Plasmodium falciparum PF3D7_1422200 Uncharacterized protein

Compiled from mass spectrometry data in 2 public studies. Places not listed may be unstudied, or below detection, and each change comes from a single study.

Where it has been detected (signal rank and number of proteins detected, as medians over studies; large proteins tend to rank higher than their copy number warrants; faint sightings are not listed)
  cultured cells (Plasmodium falciparum with Homo sapiens); no. 1400 of 2600 (1 study)
  gametocytes; no. 2700 of 4300 (1 study)

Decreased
  DPL deletion vs wild type, day 6 [Plasmodium falciparum IGP2 gametocytes in cultured human red blood cells]: 1.6x (n=4)
  DPL deletion vs wild type, day 9 [Plasmodium falciparum IGP2 gametocytes in cultured human red blood cells]: 1.8x (n=4)